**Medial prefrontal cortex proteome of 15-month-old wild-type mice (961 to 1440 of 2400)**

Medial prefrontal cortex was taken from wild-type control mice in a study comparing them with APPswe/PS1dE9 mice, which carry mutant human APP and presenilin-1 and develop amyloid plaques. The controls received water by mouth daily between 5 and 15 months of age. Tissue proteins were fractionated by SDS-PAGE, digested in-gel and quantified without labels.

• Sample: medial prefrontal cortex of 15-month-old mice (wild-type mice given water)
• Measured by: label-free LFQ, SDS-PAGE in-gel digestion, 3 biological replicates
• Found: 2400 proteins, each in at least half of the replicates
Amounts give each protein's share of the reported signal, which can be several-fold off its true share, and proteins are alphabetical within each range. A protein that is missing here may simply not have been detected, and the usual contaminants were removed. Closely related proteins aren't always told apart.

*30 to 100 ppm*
Abcb1a [P21447]; Abcb7 [Q61102]; Abhd12 [Q99LR1]; Abi1 [B7ZCU2]; Abi2 [A0A087WRS3]; Ablim2 [Q8BL65]; Acaca [Q5SWU9]; Acad9 [Q8JZN5]; Acadl [P51174]; Acadvl [P50544]; Acat2 [Q8CAY6]; Aco1 [P28271]; Acot9/Acot10 [Q9R0X4]; Acp1 [Q9D358]; Acsbg1 [Q99PU5]; Actn2 [Q9JI91]; Adam23 [Q9R1V7]; Adap1 [E9PY16]; Adcy2 [Q80TL1]; Adcy9 [P51830].
Adgrl1 [Q80TR1]; Adgrl3 [D3YU23]; Adissp [Q9D1K7]; Adk [P55264]; Adsl [P54822]; Afg3l2 [Q8JZQ2]; Agap2 [Q3UHD9]; Agap3 [Q8VHH5]; Agk [Q9ESW4]; Ahcyl2 [Q68FL4]; Ahnak [E9Q616]; Aifm1 [Q9Z0X1]; Ak5 [Q920P5]; Akr1b10 [G5E895]; Akr7a2 [Q8CG76]; Alad [P10518]; Aldh9a1 [Q9JLJ2]; Alg2 [Q9DBE8]; Anxa2 [P07356]; Ap1g1 [P22892].
Ap1m1 [P35585]; Ap3m2 [Q8R2R9]; Apoa1 [Q00623]; Appl1 [Q8K3H0]; Aprt [P08030]; Arf6 [P62331]; Arfgap1 [Q9EPJ9]; Arhgap32 [Q811P8]; Arhgap35 [Q91YM2]; Arhgef2 [Q60875]; Arl3 [Q9WUL7]; Arl6ip1 [Q9JKW0]; Arl8a [Q8VEH3]; Arrb1 [Q8BWG8]; Asrgl1 [Q8C0M9]; Astn1 [Q61137]; Atp5mj [P56379]; Atp5mk [Q78IK2]; Atp6ap1 [Q9R1Q9]; Blvrb [Q923D2].
C1qbp [O35658]; Cab39 [Q06138]; Cacna1e [Q61290]; Cacna2d3 [Q9Z1L5]; Cadm4 [Q8R464]; Camk4 [P08414]; Capn2 [O08529]; Cask [B9EJ23]; Cat [P24270]; Cbr3 [Q8K354]; Cdipt [Q8VDP6]; Celf2 [Q9Z0H4]; Chchd3 [Q9CRB9]; Cit [P49025]; Ckap4 [Q8BMK4]; Clasp2 [Q8BRT1]; Clic4 [Q9QYB1]; Clip2 [Q9Z0H8]; Clu [Q06890]; Cnr1 [P47746].
Cntfr [O88507]; Col22a1 [E9Q7P1]; Col4a1 [P02463]; Col6a3 [J3QQ16]; Comtd1 [Q8BIG7]; Copb2 [O55029]; Cops2 [P61202]; Cops3 [O88543]; Cops5 [O35864]; Cops6 [O88545]; Cops8 [Q8VBV7]; Cox5b [P19536]; Cplx2 [P84086]; Cracdl [E9Q3M9]; Crip2 [Q9DCT8]; Crk [Q64010]; Csnk2b [P67871]; Cyb5a [P56395]; Dctn3 [Q9Z0Y1]; Ddost [O54734].
Ddt [O35215]; Ddx3y [Q62095]; Decr1 [Q9CQ62]; Dgkz [Q80UP3]; Dip2c [B2RQ71]; Diras2 [Q5PR73]; Dmtn [Q9WV69]; Dnaja1 [P63037]; Dnaja2 [Q3TFF0]; Dnajb6 [O54946]; Dnajc11 [Q5U458]; Dnpep [Q9Z2W0]; Dock3 [Q8CIQ7]; Dst [Q91ZU6]; Dtd1 [Q9DD18]; Dync1li2 [Q6PDL0]; Dynll1 [P63168]; Eci1 [P42125]; Eef1b [O70251]; Eef1d [A0A0R4J1E2].
Efr3b [Q6ZQ18]; Eif2s3x/Eif2s3y [Q9Z0N1]; Eif3c [Q8R1B4]; Eif4a1 [P60843]; Eif4b [Q8BGD9]; Eif4e [P63073]; Eif4g3 [Q80XI3]; Elavl1 [P70372]; Elfn2 [Q68FM6]; Endod1 [Q8C522]; Enoph1 [Q8BGB7]; Epm2aip1 [Q8VEH5]; Eps15l1 [Q60902]; Erp29 [P57759]; Ethe1 [Q9DCM0]; Ezr [P26040]; Fabp3 [P11404]; Fam162a [Q9D6U8]; Farsa [Q8C0C7]; Farsb [Q9WUA2].
Fbxl16 [A2RT62]; Fdps [Q920E5]; Fgf12 [P61329]; Fis1 [Q9CQ92]; Fkbp3 [Q62446]; Ftl1 [P29391]; Fus [P56959]; Fyn [P39688]; G3bp2 [P97379]; G6pdx [Q00612]; Gad1 [P48318]; Gak [Q99KY4]; Gars1 [Q9CZD3]; Gas7 [Q60780]; Gcn1 [E9PVA8]; Gdap1 [O88741]; Get3 [O54984]; Gga3 [Q8BMI3]; Gk [Q64516]; Glrx3 [Q9CQM9].
Gng12 [Q9DAS9]; Gnl1 [P36916]; Gnpda1 [O88958]; Gpc1 [Q9QZF2]; Gpd1l [Q3ULJ0]; Gps1 [Q99LD4]; Gpx1 [P11352]; Gpx4 [O70325]; Grb2 [Q60631]; Grin2a [P35436]; Gripap1 [Q8VD04]; Gsk3a [Q2NL51]; Gsn [P13020]; Gsto1 [O09131]; Gstz1 [Q9WVL0]; Gucy1b1 [O54865]; Guk1 [Q64520]; H1-0 [P10922]; H1-2 [P15864]; Hdhd3 [Q9CYW4].
Hdlbp [Q8VDJ3]; Hectd4 [E9Q2E4]; Hexb [P20060]; Hgs [Q99LI8]; Hibch [Q8QZS1]; Hint1 [P70349]; Hip1r [Q9JKY5]; Hnrnpab [Q99020]; Hnrnpc [Q9Z204]; Hnrnpm [Q9D0E1]; Hnrnpr [Q8VHM5]; Hnrnpul2 [Q00PI9]; Hspa1b [P17879]; Hspe1 [Q64433]; Ilf2 [Q9CXY6]; Inpp1 [P49442]; Inpp4a [Q3UEQ1]; Ipo9 [Q91YE6]; Isoc2a [P85094]; Isyna1 [Q9JHU9].
Itgb1 [P09055]; Ivd [Q9JHI5]; Kcnd2 [Q9Z0V2]; Kctd16 [Q5DTY9]; Khsrp [Q3U0V1]; Kiaa0513 [Q8R0A7]; Kiaa1549 [Q68FD9]; Kif5b [Q61768]; Klc1 [Q5UE59]; Kpna3 [O35344]; Kpna4 [O35343]; Kras [P32883]; Lama5 [Q61001]; Lancl1 [O89112]; Lap3 [Q9CPY7]; Lingo1 [Q9D1T0]; Lmnb1 [P14733]; Lmnb2 [P21619]; Lrrc7 [Q80TE7]; Lxn [P70202].
Lypla2 [Q9WTL7]; Macroh2a1 [Q9QZQ8]; Mag [P20917]; Map2k4 [P47809]; Map4 [P27546]; Mapk10 [Q61831]; Mapk3 [Q63844]; Mapre1 [Q61166]; Mboat7 [Q8CHK3]; Mccc2 [Q3ULD5]; Mcu [Q3UMR5]; Mff [Q6PCP5]; Mif [P34884]; Mlf2 [Q99KX1]; Mob4 [Q6PEB6]; Mobp [Q9D2P8]; Mog [Q61885]; Mpc1 [P63030]; Mpp3 [O88910]; Mpst [Q99J99].
Mras [O08989]; Mrpl4 [Q9DCU6]; Mtarc2 [Q922Q1]; Mthfd1 [Q922D8]; Mtnd1 [P03888]; Myef2 [Q8C854]; Myo6 [Q64331]; Nae1 [Q8VBW6]; Nap1l4 [Q78ZA7]; Nars1 [Q8BP47]; Naxd [Q9CZ42]; Nceh1 [Q8BLF1]; Nckipsd [Q9ESJ4]; Ndrg3 [Q9QYF9]; Ndrg4 [Q8BTG7]; Ndufa2 [Q9CQ75]; Ndufa5 [Q9CPP6]; Ndufa7 [Q9Z1P6]; Ndufb3 [Q9CQZ6]; Ndufs5 [Q99LY9].
Nedd4 [P46935]; Negr1 [Q80Z24]; Neo1 [P97798]; Ngef [Q8CHT1]; Nherf1 [P70441]; Nit1 [Q8VDK1]; Nmt1 [O70310]; Nol3 [Q9D1X0]; Nomo1 [Q6GQT9]; Nos1 [Q9Z0J4]; Npm1 [Q61937]; Nptx1 [Q62443]; Nptxr [Q99J85]; Nsfl1c [Q9CZ44]; Nt5dc3 [Q3UHB1]; Nudt21 [Q9CQF3]; Ociad2 [Q9D8W7]; Oga [Q9EQQ9]; Pa2g4 [P50580]; Pafah1b3 [Q61205].
Paics [Q9DCL9]; Pcyox1 [Q9CQF9]; Pdcd6 [P12815]; Pdia6 [Q922R8]; Pdk3 [Q922H2]; Pef1 [Q8BFY6]; Pgd [Q9DCD0]; Pgrmc1 [O55022]; Picalm [Q3TD51]; Pin1 [Q9QUR7]; Pip4k2b [Q80XI4]; Pip4k2c [Q91XU3]; Pitpnm2 [E9PYJ7]; Plpbp [Q9Z2Y8]; Plpp3 [Q99JY8]; Plppr4 [Q7TME0]; Pmpca [Q9DC61]; Pnp [P23492]; Por [P37040]; Ppa2 [Q91VM9].
Ppm1f [Q8CGA0]; Ppt1 [O88531]; Prep [Q9QUR6]; Prepl [Q8C167]; Prkaca [P05132]; Prkar1a [Q9DBC7]; Prkar1b [P12849]; Prkca [P20444]; Prnp [P04925]; Prpf19 [Q99KP6]; Prpf8 [Q99PV0]; Prrt3 [Q6PE13]; Prune1 [Q8BIW1]; Prxl2a [Q9CYH2]; Prxl2b [Q9DB60]; Psmb4 [P99026]; Psmc2 [P46471]; Psmc3 [O88685]; Psmc5 [P62196]; Psmc6 [P62334].
Psmd11 [Q8BG32]; Psmd12 [Q9D8W5]; Psmd14 [O35593]; Psmd6 [Q99JI4]; Psmd7 [P26516]; Psme1 [P97371]; Pspc1 [Q8R326]; Ptgds [O09114]; Ptk2b [Q9QVP9]; Ptpn11 [P35235]; Ptpn23 [Q6PB44]; Ptprs [B0V2N1]; Purb [O35295]; Qars1 [Q8BML9]; Rab18 [P35293]; Rab1b [Q9D1G1]; Rab35 [Q6PHN9]; Rab39a [Q8BHD0]; Rab3gap1 [Q80UJ7]; Rab4b [Q91ZR1].
Rab5b [P61021]; Rab5c [P35278]; Rabep1 [O35551]; Rabgap1 [A2AWA9]; Rabggta [Q9JHK4]; Rad23b [P54728]; Ralgapb [Q8BQZ4]; Rap1gap [A2ALS5]; Rap1gap2 [Q5SVL6]; Rapgef4 [Q9EQZ6]; Rars1 [Q9D0I9]; Rasgrf2 [P70392]; Rbbp9 [O88851]; Rbmxl1 [Q91VM5]; Rexo2 [Q9D8S4]; Rgs6 [Q9Z2H2]; Rheb [Q921J2]; Rimbp2 [Q80U40]; Rims1 [Q99NE5]; Rnpep [Q8VCT3].
Rogdi [Q3TDK6]; Rpl10a [P53026]; Rpl13 [P47963]; Rpl14 [Q9CR57]; Rpl15 [Q9CZM2]; Rpl17 [Q9CPR4]; Rpl21 [O09167]; Rpl22 [P67984]; Rpl23a [P62751]; Rpl26 [P61255]; Rpl27a [P14115]; Rpl28 [P41105]; Rpl31 [P62900]; Rpl34 [Q9D1R9]; Rpl5 [P47962]; Rpl6 [P47911]; Rpl8 [P62918]; Rps12 [P63323]; Rps15a [P62245]; Rps6 [P62754].
Rsu1 [Q01730]; RTRAF [Q9CQE8]; Sar1a [P36536]; Sccpdh [Q8R127]; Sec24b [Q80ZX0]; Sec24c [G3X972]; Selenbp1/Selenbp2 [P17563]; Septin2 [P42208]; Septin4 [P28661]; Serbp1 [Q9CY58]; Serpina1b [Q3KQQ4]; Serpina1c [Q00896]; Set [Q9EQU5]; Sez6l2 [Q4V9Z5]; Sf3b1 [Q99NB9]; Sf3b3 [Q921M3]; Sfxn5 [Q925N0]; Sh3gl1 [Q62419]; Sipa1l1 [Q8C0T5]; Sirt2 [Q8VDQ8].
Skp1 [Q9WTX5]; Skt [A2AQ25]; Slc16a1 [P53986]; Slc24a2 [Q8BUN9]; Slc2a1 [P17809]; Slc38a3 [Q9DCP2]; Slc7a14 [Q8BXR1]; Slc7a8 [Q9QXW9]; Slk [O54988]; Smap1 [Q91VZ6]; Snap47 [Q8R570]; Snd1 [Q78PY7]; Snrpd1 [P62315]; Snrpd2 [P62317]; Snrpd3 [P62320]; Snx1 [Q9WV80]; Snx2 [Q9CWK8]; Src [P05480]; Srgap3 [Q812A2]; Sri [Q6P069].
Srm [Q64674]; Srpk2 [O54781]; Srsf2 [Q62093]; Srsf3 [P84104]; Srsf7 [Q8BL97]; Stam [P70297]; Stk39 [Q9Z1W9]; Strap [Q9Z1Z2]; Strn4 [P58404]; Stx12 [Q9ER00]; Sub1 [P11031]; Sugt1 [Q9CX34]; Sult4a1 [P63046]; Syn3 [Q8JZP2]; Syncrip [Q7TMK9]; Synpr [Q8BGN8]; Tagln [P37804]; Tardbp [Q921F2]; Tbcb [Q9D1E6]; Tecr [Q9CY27].
Tfg [Q9D828]; Thop1 [Q8C1A5]; Tmed10 [Q9D1D4]; Tmem65 [Q4VAE3]; Tnpo2 [Q99LG2]; Tnpo3 [Q6P2B1]; Tom1 [O88746]; Tomm22 [Q9CPQ3]; Tpd52 [Q62393]; Tpd52l2 [Q9CYZ2]; Tpm1 [F8WID5]; Tpp1 [O89023]; Tppp3 [Q9CRB6]; Tpr [F6ZDS4]; Trim28 [Q62318]; Trim3 [Q9R1R2]; Tsfm [Q9CZR8]; Tsn [Q62348]; Ttc7b [E9Q6P5]; Txnl1 [Q8CDN6].
Ube2i [P63280]; Ube2k [P61087]; Ube2l3 [P68037]; Ubqln2 [Q9QZM0]; Ubxn6 [Q99PL6]; Upf1 [Q9EPU0]; Uqcr10 [Q8R1I1]; Vamp3 [P63024]; Vcan [Q62059]; Vps13a [Q5H8C4]; Vps13c [Q8BX70]; Vps50 [Q8CI71]; Wars1 [P32921]; Wasl [Q91YD9]; Wbp2 [P97765]; Wdfy3 [Q6VNB8]; Wnk2 [Q3UH66]; Xpnpep1 [Q6P1B1]; Xpo7 [Q9EPK7]; Ykt6 [Q9CQW1].